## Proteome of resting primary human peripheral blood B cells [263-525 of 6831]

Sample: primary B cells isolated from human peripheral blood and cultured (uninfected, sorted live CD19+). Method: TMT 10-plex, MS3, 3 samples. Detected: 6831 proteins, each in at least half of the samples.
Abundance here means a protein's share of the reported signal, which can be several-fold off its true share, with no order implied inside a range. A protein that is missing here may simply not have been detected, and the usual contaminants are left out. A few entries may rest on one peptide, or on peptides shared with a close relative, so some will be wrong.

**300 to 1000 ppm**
  ACAP2
  ACAT1
  ACTN4
  ADD2
  ADK
  ADNP
  AFG3L2
  AHCTF1
  AK2
  AKR1B1
  ALDH5A1
  ALDH6A1
  ANXA2
  ANXA4
  APBB1IP
  APPL1
  ARHGAP15
  ARHGAP17
  ARHGAP4
  ARHGEF2
  ARPC1B
  ARPC3
  ATP5F1C
  ATP5PB
  BCLAF1
  BIN1
  BIN2
  BPTF
  CAMK2D
  CANX
  CAPG
  CAPN1
  CAPZB
  CCAR1
  CCT2
  CD22
  CD2AP
  CD44
  CDKN2AIP
  CEP135
  CEP170
  CHAMP1
  CLIP1
  CNOT1
  COPB2
  COPG1
  CORO1C
  COTL1
  CYBB
  CYFIP1
  DBNL
  DCTN1
  DCXR
  DDB1
  DDX1
  DDX21
  DDX23
  DEF6
  DGKA
  DIAPH1
  DNAJC8
  DOCK2
  DPYSL2
  ECH1
  ECHS1
  EDF1
  EIF3C
  EIF4B
  EIF4G1
  EIF4G2
  ELMO1
  ENSA
  EP400
  EVL
  FBL
  FGD3
  FMNL1
  FNBP1
  G6PD
  GATD3
  GCC2
  GNAI2
  GOLGA3
  GOLGA4
  GPI
  GPX4
  GSR
  H2BC26
  HADHB
  HEATR5B
  HINT1
  HNRNPD
  HNRNPUL1
  HSP90AB1
  HSP90B1
  HSPA5
  HSPH1
  HTATSF1
  HUWE1
  IDH2
  IK
  IKZF1
  IST1
  JAK1
  KDM3B
  LBR
  LIG3
  LMNA
  LUC7L2
  LYN
  MACROH2A1
  MAP1S
  MAP2K3
  MDH1
  MNDA
  MORC3
  MTHFD1
  MYH10
  MYO1G
  NAA15
  NEK9
  NFKB2
  NOLC1
  NOP56
  NPEPPS
  NSF
  NSFL1C
  NUCKS1
  NUP153
  NUP214
  NUP93
  OGDH
  OPA1
  OXCT1
  PA2G4
  PABPC1
  PALM2AKAP2
  PARK7
  PARP14
  PCBP2
  PCNT
  PDIA4
  PECAM1
  PFKL
  PHB2
  PHIP
  PIK3R1
  PKM
  PLIN3
  PML
  PPP1R18
  PPP1R9B
  PPP2R1A
  PRDX2
  PRKCSH
  PRPF3
  PRPF40A
  PRPF6
  PSMD1
  PSMD2
  PSME1
  PTK2B
  PTMA
  PTPN11
  RALGPS2
  RALY
  RASAL3
  RASGRP2
  RBBP6
  RBM14
  RBM28
  RCC2
  RIGI
  RO60
  RPL18A
  RPL32
  RPL35A
  RPL4
  RPL6
  RPL7A
  RPL8
  RPS10
  RPS2
  RPS3
  RPS9
  RRBP1
  RTCB
  RTF1
  RUVBL2
  SAFB
  SARS1
  SBF1
  SCAF4
  SDHA
  SEC23IP
  SEPTIN1
  SEPTIN7
  SERBP1
  SERPINB1
  SET
  SETX
  SF3A1
  SF3B3
  SH3BGRL3
  SIPA1L1
  SLC25A3
  SMARCA2
  SMARCA5
  SMC6
  SND1
  SNRNP70
  SNW1
  SNX6
  SOD1
  SON
  SP100
  SP140
  SPEN
  SQOR
  SRP14
  SRSF4
  SUCLG1
  SUCLG2
  SUPT5H
  SUPT6H
  SYNE1
  SYNRG
  TAOK3
  TARDBP
  TCEA1
  TCERG1
  TCP1
  TFAM
  THOC2
  THYN1
  TMPO
  TOMM70
  TP53BP1
  TPM2
  TPM3
  TRIP11
  TRRAP
  TUBA1B
  U2SURP
  UBA2
  UGGT1
  UGP2
  UPF2
  USP5
  USP7
  UTRN
  VARS1
  VCPIP1
  VPS4B
  WASHC2A
  WBP11
  WDFY4
  WDR44
  WNK1
  YWHAE
  ZC3H11A
  ZFR
  ZMYND8